**SGPP1 (Sphingosine-1-phosphate phosphatase 1) in Sus scrofa**

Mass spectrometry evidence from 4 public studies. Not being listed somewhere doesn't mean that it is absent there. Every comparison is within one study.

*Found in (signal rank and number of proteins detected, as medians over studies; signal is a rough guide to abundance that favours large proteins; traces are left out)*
  pancreas: rank 2100 of 6900 (1 study)
  pancreatic ductal organoids: rank 3000 of 8300 (1 study)
  liver: rank 3200 of 5600 (1 study)
  anterior pituitary cells: rank 3900 of 6400 (1 study)